Ccnl1, Cyclin-L1 in Mus musculus

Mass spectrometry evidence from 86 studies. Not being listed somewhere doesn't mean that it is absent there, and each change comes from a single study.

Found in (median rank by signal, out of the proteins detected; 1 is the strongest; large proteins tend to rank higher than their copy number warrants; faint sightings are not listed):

• CT26 cells — rank 1100 of 2100 (1 study)
• BV-2 cells — rank 2300 of 6100 (2 studies, 330 to 4200)
• jejunum — rank 2700 of 7600 (2 studies, 1100 to 4300)
• ML-1 cells — rank 2700 of 7000 (1 study)
• brain endothelial cells — rank 3100 of 7200 (1 study)
• liver — rank 3000 of 6200 (6 studies, 110 to 6400)
• lymph node T cells — rank 3300 of 7000 (1 study)
• spinal cord macrophages — rank 3600 of 8400 (1 study)
• Hoxb8 progenitor cells — rank 2700 of 4800 (1 study)
• hepatoma cells — rank 3800 of 8600 (1 study)
• immortalized bone marrow-derived macrophages — rank 3300 of 5100 (1 study)
• B16-F10 cells — rank 3900 of 7400 (1 study)
• fibroblasts — rank 3200 of 4800 (1 study)
• colon epithelium (Mus musculus with Citrobacter rodentium) — rank 3700 of 6300 (1 study)
• microglia — rank 4000 of 7200 (2 studies, 3300 to 4600)
• NIH-3T3 cells — rank 3900 of 6800 (2 studies, 3400 to 4300)
• bone marrow inflammatory monocytes — rank 4000 of 6700 (1 study)
• brain — rank 4300 of 7600 (1 study)
• CD8+ T cells — rank 4100 of 7100 (6 studies, 3900 to 4700)
• hematopoietic progenitor cells — rank 4000 of 6600 (1 study)
• embryonic stem cells — rank 4300 of 7200 (7 studies, 2900 to 5600)
• CD4+ T cells — rank 4300 of 7100 (4 studies, 3300 to 4900)
• bEnd.3 cells — rank 3900 of 5600 (1 study)
• small cell lung cancer cells — rank 3900 of 5700 (1 study)
• NSC-34 cells — rank 4200 of 6300 (1 study)
• N9 microglia — rank 4200 of 6300 (1 study)
• spleen — rank 4900 of 8600 (2 studies, 4200 to 5600)
• anterior presomitic mesoderm — rank 4700 of 7800 (1 study)
• embryonic fibroblasts — rank 4400 of 6800 (9 studies, middle half 2900 to 5300)
• Th2 cells — rank 4500 of 7100 (1 study)
• pancreatic cancer cells — rank 4600 of 7100 (1 study)
• cytotoxic T cells — rank 4500 of 6800 (2 studies)
• blood progenitor cells — rank 5000 of 8300 (1 study)
• IMG microglial cells — rank 4900 of 7700 (2 studies, 4400 to 5400)
• T cells — rank 4600 of 6800 (2 studies, 4200 to 5100)
• Hepa 1-6 cells — rank 5100 of 7800 (1 study)
• cortical neurons — rank 5400 of 8600 (1 study)
• somites — rank 5200 of 7500 (1 study)
• MIN6 cells — rank 5600 of 8300 (1 study)
• primary neurons — rank 6300 of 9200 (1 study)
• kidney — rank 7000 of 11000 (1 study)

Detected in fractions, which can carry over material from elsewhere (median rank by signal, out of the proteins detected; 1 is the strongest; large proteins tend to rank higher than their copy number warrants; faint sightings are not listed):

• embryonic stem cells, chromatin — rank 2000 of 7900 (1 study)

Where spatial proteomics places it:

• nucleus — liver

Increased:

• anti-CD40 + IL-4 (40 h) vs naive — B cells purified from lymph nodes of adult C57BL/6 mice — 1.7-fold (n=3)
• anti-IgM + IL-4 (40 h) vs naive — B cells purified from lymph nodes of adult C57BL/6 mice — 1.6-fold (n=3)
• leukemia with heterozygous mutant IL7R vs control pro/pre-B cells — sorted CD45-intermediate B220-intermediate IgM-negative pro- and pre-B cell precursors from bone marrow of mice — 1.9-fold (n=3)
• 96 h vs 0 h — mouse embryonic stem cell-derived gastruloids — 2.2-fold (n=3)
• osmotic stress (sucrose 450 mosm/L, 24 h) vs control medium, both Bpgm knockdown — mouse embryonic fibroblast (MEF) cells — 2.3-fold (n=5)
• zygotene vs leptotene spermatocytes — sorted male germ cells from mouse testis — 2.4-fold (n=3)

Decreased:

• activated vs naive — primary B cells from mouse lymph nodes — 1.9-fold (n=3)
• anti-CD40 (40 h) vs naive — B cells purified from lymph nodes of adult C57BL/6 mice — 1.9-fold (n=3)
• 4 weeks vs 1 week of age — brain of C57BL/6J mice — 1.6-fold (n=9)
• 2iL to serum/LIF for 7 days vs 2iL — mouse E14Tg2a embryonic stem cells — 1.7-fold (n=3)
• 2i + LIF medium vs serum + LIF medium — chromatin purified by SPACE from 46C mouse embryonic stem cells — 1.8-fold (n=2)
• 72 h vs 0 h — mouse embryonic stem cell-derived gastruloids — 1.5-fold (n=3)
• day 4 neutrophils vs day 0 progenitors, control cells — neutrophils differentiated from mouse Hoxb8 cells for 4 days vs mouse Hoxb8 cell-derived progenitors, before differentiation — quantified only in d0 control (n=3)
• 4 weeks vs 1 week of age — kidney of C57BL/6J mice — 1.5-fold (n=10)

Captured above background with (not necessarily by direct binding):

• anti-RBM5 rabbit antibody pull-down vs no-antibody control, wild type — brain tissue of wild-type and R6/2 Huntington's disease model mice, co-immunoprecipitation — quantified only in WT RBM5 rabbit Ab (n=4)
• PROX1 pull-down vs control IgG — anti-PROX1 and control IgG chromatin pull-downs from crosslinked nuclear extracts of liver of adult C57BL/6N mice — 2-fold (n=4)

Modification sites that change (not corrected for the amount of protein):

• S335 phosphorylation (Q52KE7): dexamethasone vs untreated, both insulin-stimulated — mouse 3T3-L1 adipocytes differentiated in culture — 6.7-fold lower (n=4)
• S344 phosphorylation (Q52KE7): insulin stimulation vs no insulin, both untreated — 3T3-L1 adipocytes differentiated in culture from fibroblasts — 3-fold lower (n=4)
• S347 phosphorylation (Q52KE7): etoposide (0.5 µM, 4 h) vs untreated — mouse embryonic stem cells grown in SILAC medium — 1.6-fold lower (n=2)
• S348 phosphorylation (Q52KE7): dexamethasone vs untreated, both unstimulated — mouse 3T3-L1 adipocytes differentiated in culture — 1.7-fold lower (n=4)
• S358 phosphorylation (Q52KE7): quizartinib (24 h) vs untreated — mouse Ba/F3 cells expressing FLT3-ITD with the insertion in the juxtamembrane domain — 1.6-fold higher (n=4)
• S429 phosphorylation (Q52KE7): chronic insulin vs untreated, both insulin-stimulated — mouse 3T3-L1 adipocytes differentiated in culture — 3.9-fold lower (n=4)
• S430 phosphorylation (Q52KE7): chronic insulin vs untreated, both insulin-stimulated — mouse 3T3-L1 adipocytes differentiated in culture — 3.9-fold lower (n=4)
• S451 phosphorylation (Q52KE7): JAK2 V617F vs wild-type JAK2, both untreated — mouse Ba/F3 pro-B cells expressing JAK2 — 3.7-fold lower (n=4)
• S451 phosphorylation (Q52KE7): MEK inhibitor vs DMSO — mouse Ba/F3 pro-B cells expressing JAK2 V617F — quantified only in DMSO (n=4)
• T331 and/or S348 phosphorylation (Q52KE7): pilocarpine-induced status epilepticus vs mock treatment, both 4 h after, diazepam given to both — hippocampus of adult male C57BL/6N mice — 1.4-fold higher (n=4)
• T336 phosphorylation (Q52KE7): pilocarpine-induced status epilepticus vs mock treatment, both 4 h after, diazepam given to both — hippocampus of adult male C57BL/6N mice — 1.5-fold higher (n=4)